Fnta, Protein farnesyltransferase/geranylgeranyltransferase type-1 subunit alpha, Rattus norvegicus

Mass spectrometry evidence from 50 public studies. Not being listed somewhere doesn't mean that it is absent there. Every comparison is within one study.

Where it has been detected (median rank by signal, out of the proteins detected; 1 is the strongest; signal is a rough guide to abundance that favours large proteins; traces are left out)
- oligodendrocyte precursor cells  rank 950 of 3400 (1 study)
- cultured neuronal cells  rank 1400 of 6300 (1 study)
- PC12 cells  rank 1100 of 3600 (3 studies, 730 to 1600)
- frontal cortex  rank 1800 of 5800 (2 studies, 1600 to 2000)
- medial prefrontal cortex  rank 1600 of 4500 (1 study)
- lateral septum  rank 1400 of 3800 (1 study)
- INS-1 832/13 cells  rank 1400 of 3200 (1 study)
- INS-1E cells  rank 2500 of 10000 (1 study)
- spinal cord  rank 1900 of 5500 (4 studies, 900 to 3700)
- INS-1 cells  rank 1700 of 4600 (1 study)
- trigeminal ganglion  rank 2000 of 4800 (1 study)
- nucleus accumbens  rank 1900 of 4600 (1 study)
- lung  rank 2300 of 6400 (2 studies, 1900 to 2800)
- RCS cells  rank 1700 of 3400 (1 study)
- heart primordium  rank 2600 of 7200 (1 study)
- astrocytes  rank 1900 of 3700 (1 study)
- NR8383 cells  rank 2500 of 6000 (1 study)
- primitive heart tube  rank 2700 of 7100 (1 study)
- neurointermediate lobe of pituitary  rank 2900 of 7300 (2 studies, 2800 to 3000)
- right atrium  rank 2600 of 5700 (1 study)
- left atrium  rank 2600 of 5600 (1 study)
- right ventricle  rank 2600 of 5300 (1 study)
- cerebellar white matter  rank 2500 of 4900 (1 study)
- left ventricle  rank 2700 of 5400 (1 study)
- brain  rank 2200 of 3600 (4 studies, 1800 to 3200)
- kidney  rank 3300 of 7600 (2 studies, 3100 to 3500)
- prostate  rank 2400 of 3900 (1 study)
- liver  rank 2700 of 4600 (3 studies, 2300 to 4500)
- cardiomyocytes  rank 2300 of 3500 (2 studies, 1900 to 2700)
- heart  rank 2700 of 4600 (3 studies, 1300 to 3800)
- heart left ventricle  rank 2600 of 3900 (1 study)
- submandibular gland  rank 2900 of 4700 (1 study)
- hippocampus  rank 3100 of 5200 (6 studies, 2700 to 3400)
- cerebellum molecular layer  rank 3100 of 5100 (1 study)
- bone marrow mesenchymal stromal cells  rank 3900 of 7300 (1 study)
- kidney tubules  rank 3800 of 5900 (1 study)
- glomerulus  rank 3900 of 6200 (1 study)

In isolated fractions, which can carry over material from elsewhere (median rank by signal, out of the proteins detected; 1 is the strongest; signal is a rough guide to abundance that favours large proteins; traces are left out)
- INS-1E cells, cytoplasm  rank 1400 of 6800 (1 study)

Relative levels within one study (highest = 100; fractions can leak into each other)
- fractions of INS-1E cells: cytoplasm 100, whole 41, nucleus 2, membranes 1

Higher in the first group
- 3 days of differentiation vs undifferentiated myoblasts, in membrane-enriched fraction of rat L6 myoblast cell line differentiated into myotubes: 1.8-fold (n=3)
- 7-day myotubes vs undifferentiated myoblasts, in membrane-enriched fraction of rat L6 myoblast cell line differentiated into myotubes: 2.3-fold (n=3)

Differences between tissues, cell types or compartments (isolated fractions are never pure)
- cytoplasm vs total lysate, in Rattus norvegicus INS-1E cells: 1.8-fold higher (n=3)
- membrane fraction vs total lysate, in Rattus norvegicus INS-1E cells: 37-fold lower (n=3)
- nucleus vs total lysate, in Rattus norvegicus INS-1E cells: 23-fold lower (n=3)